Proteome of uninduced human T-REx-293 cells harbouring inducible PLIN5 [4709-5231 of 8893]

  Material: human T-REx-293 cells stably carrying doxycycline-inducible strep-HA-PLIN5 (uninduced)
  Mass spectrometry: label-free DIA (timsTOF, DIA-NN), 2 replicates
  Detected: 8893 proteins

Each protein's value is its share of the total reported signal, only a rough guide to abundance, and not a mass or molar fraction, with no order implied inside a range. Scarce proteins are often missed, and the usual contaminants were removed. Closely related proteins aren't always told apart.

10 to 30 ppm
  AACS [Q86V21]
  AAK1 [Q2M2I8]
  ABCB1 [P08183]
  ABCB6 [Q9NP58]
  ABHD11 [Q8NFV4]
  ABL2 [P42684]
  ACBD6 [Q9BR61]
  ACSS3 [Q9H6R3]
  ADGRL2 [O95490]
  AEBP2 [Q6ZN18]
  AGA [P20933]
  AGO1 [Q9UL18]
  AKT1 [P31749]
  AKT3 [Q9Y243]
  ALG10 [Q5BKT4]
  AMZ2 [Q86W34]
  ANKRD27 [Q96NW4]
  ANKRD46 [Q86W74]
  AP1G2 [O75843]
  AP4E1 [Q9UPM8]
  APAF1 [O14727]
  APH1A [Q96BI3]
  ARFGEF1 [Q9Y6D6]
  ARHGAP18 [Q8N392]
  ARHGAP5 [Q13017]
  ARHGEF11 [O15085]
  ARHGEF12 [Q9NZN5]
  ARID1B [Q8NFD5]
  ARK2N [Q96B23]
  ARPIN [Q7Z6K5]
  ATAD2B [Q9ULI0]
  ATF7 [P17544]
  ATP13A2 [Q9NQ11]
  ATRN [O75882]
  AUH [Q13825]
  AURKAIP1 [Q9NWT8]
  B3GLCT [Q6Y288]
  BAD [Q92934]
  BAK1 [Q16611]
  BBS2 [Q9BXC9]
  BBX [Q8WY36]
  BCL7C [Q8WUZ0]
  BCORL1 [Q5H9F3]
  BDH2 [Q9BUT1]
  BEND3 [Q5T5X7]
  BIN3 [Q9NQY0]
  BIRC5 [O15392]
  BLOC1S5 [Q8TDH9]
  BLTP3A [Q6BDS2]
  BORCS6 [Q96GS4]
  BTBD2 [Q9BX70]
  BTN2A1 [Q7KYR7]
  C10orf67 [Q8IYJ2]
  CAAP1 [Q9H8G2]
  CAMKK1 [Q8N5S9]
  CAMSAP2 [Q08AD1]
  CARNMT1 [Q8N4J0]
  CBR3 [O75828]
  CBX2 [Q14781]
  CCDC117 [Q8IWD4]
  CCDC12 [Q8WUD4]
  CCDC127 [Q96BQ5]
  CCDC138 [Q96M89]
  CCDC85C [A6NKD9]
  CCDC88C [Q9P219]
  CCNL2 [Q96S94]
  CDCA2 [Q69YH5]
  CDCA7L [Q96GN5]
  CEMIP2 [Q9UHN6]
  CEP135 [Q66GS9]
  CETN3 [O15182]
  CGGBP1 [Q9UFW8]
  CHCHD6 [Q9BRQ6]
  CHD1L [Q86WJ1]
  CHPF [Q8IZ52]
  CIAO2A [Q9H5X1]
  CKS2 [P33552]
  CLSPN [Q9HAW4]
  CMC2 [Q9NRP2]
  COA1 [Q9GZY4]
  COG1 [Q8WTW3]
  COG5 [Q9UP83]
  COG8 [Q96MW5]
  COMMD2 [Q86X83]
  COMMD4 [Q9H0A8]
  COMMD7 [Q86VX2]
  COQ7 [Q99807]
  COX16 [Q9P0S2]
  COX18 [Q8N8Q8]
  COX19 [Q49B96]
  CPLANE1 [Q9H799]
  CRBN [Q96SW2]
  CSNK1G2/CSNK1G1/CSNK1G3 [P78368]
  CSTF2 [P33240]
  CUL7 [Q14999]
  CUTC [Q9NTM9]
  CYTH3/CYTH1 [O43739]
  DCAF16 [Q9NXF7]
  DCAF6 [Q58WW2]
  DCP1B [Q8IZD4]
  DDAH2 [O95865]
  DDHD2 [O94830]
  DDX11 [Q96FC9]
  DDX59 [Q5T1V6]
  DENND10 [Q8TCE6]
  DERL2 [Q9GZP9]
  DESI2 [Q9BSY9]
  DGUOK [Q16854]
  DHRS11 [Q6UWP2]
  DIRAS1 [O95057]
  DMD [P11532]
  DNA2 [P51530]
  DNAJB4 [Q9UDY4]
  DNMT3A [Q9Y6K1]
  DOCK6 [Q96HP0]
  DPY19L1 [Q2PZI1]
  DTNBP1 [Q96EV8]
  DUS1L [Q6P1R4]
  DYNC2I2 [Q96EX3]
  E2F3 [O00716]
  EDEM3 [Q9BZQ6]
  EFHD1 [Q9BUP0]
  EIF1AD [Q8N9N8]
  EIF2AK4 [Q9P2K8]
  EIF4ENIF1 [Q9NRA8]
  EIPR1 [Q53HC9]
  ELP6 [Q0PNE2]
  EML1 [O00423]
  ENPEP [Q07075]
  EPB41L5 [Q9HCM4]
  EPM2AIP1 [Q7L775]
  ERG28 [Q9UKR5]
  EXTL2 [Q9UBQ6]
  FAM120A2P/FAM120A [Q5T035]
  FAM210A [Q96ND0]
  FAM3A [P98173]
  FAM98C [Q17RN3]
  FARS2 [O95363]
  FBXL20 [Q96IG2]
  FBXW9 [Q5XUX1]
  FCSK [Q8N0W3]
  FEM1B [Q9UK73]
  FITM2 [Q8N6M3]
  FKRP [Q9H9S5]
  FNBP4 [Q8N3X1]
  FNDC3A [Q9Y2H6]
  FOCAD [Q5VW36]
  FOXO3 [O43524]
  FOXRED2 [Q8IWF2]
  FSAF1 [Q8NDD1]
  FSD1 [Q9BTV5]
  FTSJ1 [Q9UET6]
  FXN [Q16595]
  FYCO1 [Q9BQS8]
  GABPA [Q06546]
  GARRE1 [O15063]
  GATA4 [P43694]
  GDAP1 [Q8TB36]
  GDE1 [Q9NZC3]
  GGPS1 [O95749]
  GHDC [Q8N2G8]
  GJA1 [P17302]
  GLB1L2 [Q8IW92]
  GNAO1 [P09471]
  GNB1L [Q9BYB4]
  GPAM [Q9HCL2]
  GPAT3 [Q53EU6]
  GPATCH8 [Q9UKJ3]
  GPN3 [Q9UHW5]
  GSN [P06396]
  GTF2H1 [P32780]
  GTF2H4 [Q92759]
  GTPBP2 [Q9BX10]
  GULP1 [Q9UBP9]
  HCFC2 [Q9Y5Z7]
  HDAC8 [Q9BY41]
  HDGFL3 [Q9Y3E1]
  HELB [Q8NG08]
  HERC5 [Q9UII4]
  HIRA [P54198]
  HMOX1 [P09601]
  HOXA10 [P31260]
  HPS6 [Q86YV9]
  HTT [P42858]
  IFT56 [A0AVF1]
  INPP5B [P32019]
  INTS1 [Q8N201]
  INTS15 [Q96N11]
  IQCB1 [Q15051]
  IREB2 [P48200]
  IRF2BPL [Q9H1B7]
  IRF3 [Q14653]
  ISCA2 [Q86U28]
  ITGA7 [Q13683]
  ITGAV [P06756]
  ITPRIP [Q8IWB1]
  JPH1 [Q9HDC5]
  KAT6A [Q92794]
  KATNB1 [Q9BVA0]
  KBTBD6 [Q86V97]
  KCTD3 [Q9Y597]
  KIDINS220 [Q9ULH0]
  KIF18B [Q86Y91]
  KIF1B [O60333]
  KIF21B/KIF21A [O75037]
  KLHL25 [Q9H0H3]
  KLHL42 [Q9P2K6]
  KLHL7 [Q8IXQ5]
  KMT2A [Q03164]
  KMT2D [O14686]
  KTI12 [Q96EK9]
  L3HYPDH [Q96EM0]
  LENG1 [Q96BZ8]
  LETMD1 [Q6P1Q0]
  LMBRD1 [Q9NUN5]
  LONRF2 [Q1L5Z9]
  LPCAT2 [Q7L5N7]
  LRCH2 [Q5VUJ6]
  LRIF1 [Q5T3J3]
  LRRFIP2 [Q9Y608]
  LXN [Q9BS40]
  MAF1 [Q9H063]
  MAGED1 [Q9Y5V3]
  MAGED2 [Q9UNF1]
  MAN2C1 [Q9NTJ4]
  MAP2K6 [P52564]
  MAP3K7 [O43318]
  MAP7D2 [Q96T17]
  MAPK8 [P45983]
  MBNL1 [Q9NR56]
  MBNL2/MBNL1 [Q5VZF2]
  MCCC1 [Q96RQ3]
  MCL1 [Q07820]
  MEAK7 [Q6P9B6]
  MED14 [O60244]
  MED22 [Q15528]
  MELK [Q14680]
  METTL16 [Q86W50]
  MFGE8 [Q08431]
  MFSD5 [Q6N075]
  MGA [Q8IWI9]
  MIB1 [Q86YT6]
  MICALL1 [Q8N3F8]
  MID1 [O15344]
  MIDEAS [Q6PJG2]
  MIS12 [Q9H081]
  MPV17L2 [Q567V2]
  MRPS16 [Q9Y3D3]
  MSI1 [O43347]
  MSL1 [Q68DK7]
  MSRA [Q9UJ68]
  MTARC2 [Q969Z3]
  MTERF1 [Q99551]
  MTERF3 [Q96E29]
  MTMR14 [Q8NCE2]
  MVB12A [Q96EY5]
  MYC [P01106]
  MYH11 [P35749]
  MYL6B [P14649]
  NANP [Q8TBE9]
  NBAS [A2RRP1]
  NCK2 [O43639]
  NCS1 [P62166]
  NDUFB7 [P17568]
  NDUFV3 [P56181]
  NECAP1 [Q8NC96]
  NEO1 [Q92859]
  NEPRO [Q6NW34]
  NFAT5 [O94916]
  NFIB [O00712]
  NFKB1 [P19838]
  NFKB2 [Q00653]
  NFYC [Q13952]
  NHERF2 [Q15599]
  NHLRC3 [Q5JS37]
  NID1 [P14543]
  NIT1 [Q86X76]
  NPAT [Q14207]
  NR2C1 [P13056]
  NR3C1 [P04150]
  NRGN [Q92686]
  NRP1 [O14786]
  NSD3 [Q9BZ95]
  NSUN4 [Q96CB9]
  NT5C [Q8TCD5]
  NT5C3B [Q969T7]
  NUDT15 [Q9NV35]
  OARD1 [Q9Y530]
  OSBPL10 [Q9BXB5]
  OSBPL2 [Q9H1P3]
  OSBPL3 [Q9H4L5]
  OSBPL6 [Q9BZF3]
  OXSM [Q9NWU1]
  PAGR1 [Q9BTK6]
  PALD1 [Q9ULE6]
  PAN2 [Q504Q3]
  PANK2 [Q9BZ23]
  PARD6B [Q9BYG5]
  PARP4 [Q9UKK3]
  PCCB [P05166]
  PCF11 [O94913]
  PCGF6 [Q9BYE7]
  PDK1 [Q15118]
  PDLIM7 [Q9NR12]
  PDZD8 [Q8NEN9]
  PEX6 [Q13608]
  PHC2 [Q8IXK0]
  PHF2 [O75151]
  PI4KB [Q9UBF8]
  PIGO [Q8TEQ8]
  PIGW [Q7Z7B1]
  PIK3R1 [P27986]
  PKN3 [Q6P5Z2]
  PLA2G4B [P0C869]
  PLEKHA5 [Q9HAU0]
  PLGRKT [Q9HBL7]
  PLXNA1 [Q9UIW2]
  PMS1 [P54277]
  PMS2 [P54278]
  PNMA2 [Q9UL42]
  PNPLA6 [Q8IY17]
  POGLUT1 [Q8NBL1]
  POLR2D [O15514]
  POLR2I [P36954]
  POMK [Q9H5K3]
  POMP [Q9Y244]
  PPFIBP1 [Q86W92]
  PPIP5K2 [O43314]
  PPP1R12B [O60237]
  PPP3CB [P16298]
  PRKAR1B [P31321]
  PRPF39 [Q86UA1]
  PRUNE1 [Q86TP1]
  PSME4 [Q14997]
  PTDSS2 [Q9BVG9]
  PTER [Q96BW5]
  PTP4A2 [Q12974]
  PTPN14 [Q15678]
  PUS7L [Q9H0K6]
  PYCR3 [Q53H96]
  QNG1 [Q5T6V5]
  RAB24 [Q969Q5]
  RAB2B [Q8WUD1]
  RAB38 [P57729]
  RABGEF1 [Q9UJ41]
  RAD51 [Q06609]
  RAD51AP1 [Q96B01]
  RALB [P11234]
  RALGAPA2 [Q2PPJ7]
  RANBP6 [O60518]
  RASAL2 [Q9UJF2]
  RB1 [P06400]
  REEP1 [Q9H902]
  REEP2 [Q9BRK0]
  RFX5 [P48382]
  RGPD5 [Q99666]
  RHOC/RHOA [P08134]
  RIOX2 [Q8IUF8]
  RIPK2 [O43353]
  RMND5A [Q9H871]
  RNF113A [O15541]
  RNF14 [Q9UBS8]
  RNF213 [Q63HN8]
  RNF25 [Q96BH1]
  RP9 [Q8TA86]
  RPP40 [O75818]
  RPUSD3 [Q6P087]
  RRM2B [Q7LG56]
  RSBN1 [Q5VWQ0]
  RSPRY1 [Q96DX4]
  RUFY2 [Q8WXA3]
  RYBP [Q8N488]
  SAMD1 [Q6SPF0]
  SAP130 [Q9H0E3]
  SAPCD2 [Q86UD0]
  SATB2 [Q9UPW6]
  SBF2 [Q86WG5]
  SCRN3 [Q0VDG4]
  SDC1 [P18827]
  SDCCAG8 [Q86SQ7]
  SEC22A [Q96IW7]
  SEC61A2 [Q9H9S3]
  SELENOS [Q9BQE4]
  SESN3 [P58005]
  SETD2 [Q9BYW2]
  SH3PXD2A [Q5TCZ1]
  SHCBP1 [Q8NEM2]
  SHKBP1 [Q8TBC3]
  SIRT6 [Q8N6T7]
  SIX1 [Q15475]
  SKI [P12755]
  SLAIN1 [Q8ND83]
  SLC12A9 [Q9BXP2]
  SLC18B1 [Q6NT16]
  SLC19A1 [P41440]
  SLC1A4 [P43007]
  SLC20A2 [Q08357]
  SLC25A15 [Q9Y619]
  SLC25A30 [Q5SVS4]
  SLC25A33 [Q9BSK2]
  SLC30A6 [Q6NXT4]
  SLC35B1 [P78383]
  SLC35B4 [Q969S0]
  SLC35F2 [Q8IXU6]
  SLC38A9 [Q8NBW4]
  SLC6A6 [P31641]
  SLC7A6OS [Q96CW6]
  SLIT2 [O94813]
  SMAD1/SMAD5 [Q15797]
  SMAD3 [P84022]
  SMAD5 [Q99717]
  SMG6 [Q86US8]
  SP2 [Q02086]
  SPECC1L [Q69YQ0]
  SPIN2B [Q9BPZ2]
  SPOUT1 [Q5T280]
  SPRY4 [Q9C004]
  SPRYD7 [Q5W111]
  SRBD1 [Q8N5C6]
  SRSF8 [Q9BRL6]
  STARD3NL [O95772]
  STIL [Q15468]
  STK3 [Q13188]
  STK38 [Q15208]
  STK38L [Q9Y2H1]
  STRIP1 [Q5VSL9]
  STX17 [P56962]
  STX18 [Q9P2W9]
  STX6 [O43752]
  TAB2 [Q9NYJ8]
  TAF6 [P49848]
  TAP1 [Q03518]
  TAPBP [O15533]
  TAPT1 [Q6NXT6]
  TASOR2 [Q5VWN6]
  TBC1D24 [Q9ULP9]
  TBC1D5 [Q92609]
  TCF20 [Q9UGU0]
  TCF25 [Q9BQ70]
  TCP10L [Q8TDR4]
  TDRKH [Q9Y2W6]
  TECPR1 [Q7Z6L1]
  TEFM [Q96QE5]
  TFAP4 [Q01664]
  THAP11 [Q96EK4]
  THAP12 [O43422]
  THYN1 [Q9P016]
  TIMM21 [Q9BVV7]
  TLK2 [Q86UE8]
  TM9SF1 [O15321]
  TMEM14C [Q9P0S9]
  TMEM19 [Q96HH6]
  TMEM9 [Q9P0T7]
  TMPPE [Q6ZT21]
  TMUB1 [Q9BVT8]
  TONSL [Q96HA7]
  TOP3A [Q13472]
  TOR2A [Q5JU69]
  TPD52L1 [Q16890]
  TRAF3IP1 [Q8TDR0]
  TRAPPC2L [Q9UL33]
  TRAPPC8 [Q9Y2L5]
  TRIM65 [Q6PJ69]
  TRIO [O75962]
  TSC2 [P49815]
  TSC22D2 [O75157]
  TSEN54 [Q7Z6J9]
  TSPAN7 [P41732]
  TTC27 [Q6P3X3]
  TTC28 [Q96AY4]
  TTC5 [Q8N0Z6]
  TTF1 [Q15361]
  TUBA1A [Q71U36]
  TUBGCP6 [Q96RT7]
  TUT7 [Q5VYS8]
  TXNDC15 [Q96J42]
  TYW3 [Q6IPR3]
  UAP1L1 [Q3KQV9]
  UBE2J1 [Q9Y385]
  UBE2R2 [Q712K3]
  UBIAD1 [Q9Y5Z9]
  UBR1 [Q8IWV7]
  UBXN8 [O00124]
  UCK1 [Q9HA47]
  UHRF2 [Q96PU4]
  ULBP2 [Q9BZM5]
  ULBP3 [Q9BZM4]
  ULK3 [Q6PHR2]
  USF1/USF2 [P22415]
  USF2 [Q15853]
  USP1 [O94782]
  USP12/USP46 [O75317]
  UVRAG [Q9P2Y5]
  VANGL1 [Q8TAA9]
  VKORC1 [Q9BQB6]
  VPS36 [Q86VN1]
  VPS39 [Q96JC1]
  VPS72 [Q15906]
  VRK2 [Q86Y07]
  WASF1 [Q92558]
  WDFY3 [Q8IZQ1]
  WDR20 [Q8TBZ3]
  WDR91 [A4D1P6]
  WFS1 [O76024]
  WIPF2 [Q8TF74]
  WRN [Q14191]
  YAP1 [P46937]
  YES1 [P07947]
  YIPF2 [Q9BWQ6]
  YOD1 [Q5VVQ6]
  ZBTB33 [Q86T24]
  ZBTB8OS [Q8IWT0]
  ZC3H8 [Q8N5P1]
  ZCCHC17 [Q9NP64]
  ZCCHC7 [Q8N3Z6]
  ZFP36L2 [P47974]
  ZGPAT [Q8N5A5]
  ZNF148 [Q9UQR1]
  ZNF24 [P17028]
  ZNF444 [Q8N0Y2]
  ZNF579 [Q8NAF0]
  ZNF629 [Q9UEG4]
  ZNF724 [A8MTY0]